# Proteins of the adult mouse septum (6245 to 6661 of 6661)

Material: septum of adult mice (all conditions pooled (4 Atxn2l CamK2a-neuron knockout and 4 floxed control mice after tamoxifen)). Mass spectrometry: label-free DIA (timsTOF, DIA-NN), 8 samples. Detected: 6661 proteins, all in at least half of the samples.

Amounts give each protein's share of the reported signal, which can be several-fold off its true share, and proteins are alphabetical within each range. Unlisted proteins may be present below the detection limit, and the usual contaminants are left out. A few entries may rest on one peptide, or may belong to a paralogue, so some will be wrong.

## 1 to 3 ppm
gene name,description,matched species
AARSD1,,
AATF,,
ABCC5,,
ABTB2,,
ACTR8,,
AGPAT1,,
AKAP6,,
ALK,,
ANKH,,
AP4M1,,
APPBP2,,
ARHGAP42,,
ARHGEF25,,
ARID4A,,
ASB13,,
ASCC2,,
At5g03795,Probable glycosyltransferase At5g03795,Arabidopsis thaliana
ATXN7L3,,
BBS5,,
BCCIP,,
BHLHE22,,
BICRA,,
BNIP3L,,
BRD7,,
BRPF1,,
BTRC,,
C19orf47,,
C1orf21,,
C1orf216,Chromosome 1 open reading frame 216,Mustela putorius
C2orf49,,
C3orf18,,
C4A,,
CAND2,,
CASP7,,
CBFA2T2,,
CBX6,,
CCDC120,Coiled-coil domain containing 120,Equus caballus
CCN3,,
CDH12,,
CDH7,,
CDK2AP1,,
CEP120,,
CGN,,
CHD6,,
CHML,,
CHRM4,,
CHST1,,
CIAO2A,,
CMSS1,,
CNEP1R1,,
CNOT8,,
CNTN5,,
CREG2,,
CRIPT,,
CROT,,
CRY2,,
CSMD1,,
CSNK1G1,,
CSNK1G2,,
CTDSP1,,
CTDSPL,,
CTSF,,
CUEDC1,,
DCAF13,,
DCTPP1,,
DCUN1D2,,
DDC,,
DDX18,,
DDX54,,
DDX59,,
DENND4A,,
DHRS3,,
DHX40,,
DIABLO,,
DICER1,,
DNAJC17,,
DNAJC18,,
DNAJC21,,
DNMT3A,,
DOK4,,
DR1,,
DSP,,
DUT,,
DVL1,,
DYRK2,,
E2F4,,
ECHDC3,,
EFCAB7,,
EHMT1,,
EMC8,,
ENOX1,,
EP300,,
EPG5,,
EPHA7,,
ESRRA,,
ESRRG,,
EXD2,,
EXOSC4,,
EZH1,,
Fam118a,F118A protein,Gymnorhina tibicen
FAM193A,Protein FAM193A isoform X8,Tursiops truncatus
FAT4,,
FBLIM1,,
FBXO11,,
FBXO45,,
FBXW7,,
FCHO1,,
FDFT1,,
FKBP11,,
FLRT1,,
FMNL3,,
FMO5,,
FNIP1,,
FOXO1,,
FRMPD1,,
FUCA1,,
GAL3ST3,,
GALNT18,,
GDF11,,
GLE1,,
GLYCTK,,
GNPTAB,,
GOLIM4,,
GPAT3,,
GRB14,,
GREM2,,
GTPBP10,,
HERC3,,
HINT2,,
HLTF,,
HS6ST1,,
IGF2R,,
IGHMBP2,,
IMP3,,
ING1,,
INSYN1,,
INSYN2A,,
INTS10,,
INTU,,
IRS1,,
JADE2,,
JCAD,,
JMJD1C,,
JPH4,,
KANK1,,
KANK2,,
KANSL3,,
KCTD17,,
KCTD5,,
KDM3A,,
KDM5A,,
KDM6A,,
KICS2,,
KIF16B,,
KIF17,,
KLHL2,,
KLHL20,,
LARGE1,,
LBH,,
LDB2,,
LDB3,,
LIAS,,
LIMK2,,
LIX1,,
LMTK2,,
LRRC4,,
LZTS2,,
MAGED1,,
MAL2,,
MANSC1,,
MAP3K9,,
MAPK4,,
MARCHF1,,
MBOAT7,,
MCM3AP,,
MCRS1,,
MED12,,
MED23,,
MED25,,
MED4,,
METTL9,,
MEX3C,,
MFHAS1,,
MGAT5,,
MGP,,
MLIP,,
MON1A,,
MORN4,,
MRC2,,
MSH3,,
MSL3,,
MTMR14,,
MTRF1L,,
MYL4,,
MYT1L,,
NAV2,,
NBEAL1,,
NDST1,,
NDUFAF5,,
NELFA,,
NFRKB,,
NHLRC1,,
NHLRC3,,
NOL10,,
NR2F2,,
NSA2,,
NSD2,,
NSMAF,,
NSMCE1,,
NUBP1,,
NXT1,,
NXT2,,
OARD1,,
ODAD2,,
OPRD1,,
PAQR4,,
PARD6A,,
PCF11,,
PDCD11,,
PDE7B,,
PDGFRB,,
PDLIM2,,
PDLIM3,,
PES1,,
PEX13,,
PEX6,,
PFKFB4,,
PGAM2,,
PHACTR4,,
PHF21A,,
PHLDB2,,
PIAS2,,
PIAS4,,
PIGN,,
PIK3C2B,,
PIPOX,,
PKNOX1,,
PLA2G12A,,
PLCXD2,,
PLEKHH3,,
PLEKHM2,,
PLEKHM3,,
PLOD1,,
PNO1,,
PNPLA7,,
POLD2,,
PPP1R3G,,
PPP6R1,,
PRDM10,,
PRKDC,,
PRKN,,
PRMT9,,
PRR14,,
PRR36,,
PSMF1,,
PTH2,,
PTK7,,
PTPN13,,
PTPRC,,
PTPRO,,
PUM3,,
RAB40C,,
RASSF8,,
RBM12B,,
RBM19,,
RBM6,,
RCBTB2,,
RCC1L,,
RCOR2,,
RELN,,
RETREG2,,
RFC4,,
RFX1,,
RGS19,,
RIF1,,
RIOX1,,
RNASEH2A,,
RNF157,,
RNF213,,
RNF41,,
RPGRIP1L,,
RPP30,,
RRP12,,
RRS1,,
RSBN1L,,
RTL6,,
RWDD4,,
SAMD8,,
SAP30BP,,
SCAF1,,
SCN9A,,
SCO2,,
SCUBE1,,
SEMA3F,,
SENP7,,
SERPINF1,,
SETD1A,,
SF3B5,,
SGCD,,
SGSM3,,
SH3BP4,,
SH3PXD2B,,
SH3RF3,,
SHC1,,
SHH,,
SHPRH,,
SIDT2,,
SKI,,
SLC38A2,,
SLC5A7,,
SMAD3,,
SMG5,,
SMPDL3B,,
SMYD2,,
SNTG2,,
SP9,,
SPIRE2,,
SRBD1,,
SRCAP,,
SSNA1,,
STK16,,
STX18,,
SUFU,,
SUZ12,,
SYDE1,,
TAB3,,
TAC3,,
TADA1,,
TAF2,,
TAF5,,
TAF6L,,
TAF7,,
TCF7L2,,
TDP1,,
TFDP1,,
THOC6,,
TLK1,,
TMEM151A,Transmembrane protein 151A,Capra hircus
TMEM67,,
TNFAIP3,,
TOMM5,,
TOX4,,
TPRN,,
TRAF6,,
TRPC3,,
TRPC4,,
TRPC4AP,,
TSEN34,,
TTLL7,,
UBE2D1,,
UBR5,,
UCK2,,
UCP2,,
USP21,,
UXT,,
VIRMA,,
VRK3,,
WDR54,,
WDR74,,
XRCC5,,
XYLB,,
YEATS2,,
ZC3H10,,
ZC3H12C,,
ZCRB1,,
ZDHHC21,,
ZDHHC3,,
ZFHX3,,
ZFR2,,
ZFYVE28,,
ZMIZ1,,
ZNF536,,
ZNF592,,
ZNF687,,
ZNF771,,
ZNF865,,
ZYX,,

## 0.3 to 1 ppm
gene,protein name
AMMECR1L,
ANKRD13C,
ASPHD1,
ATAD2B,
CDAN1,
DDX52,
EDRF1,
EMC9,
FRMD6,
GXYLT1,
ICE2,
KCNH3,
KCTD9,
LRRK2,
MDN1,
MED14,
MICU2,
MPDU1,
MTF2,
PXYLP1,
RBFOX1,
RBFOX2,
RBM11,
RBMX2,
RHOBTB3,
RUBCN,
SCIN,
SCRG1,
SCYL3,
SLC36A4,
SMUG1,
SOBP,
TAF13,
TCF3,
TOR1AIP2,
TRIM66,
TTC39B,
UFSP1,
Znf280d,Zinc finger protein 280D isoform X6
ZNF609,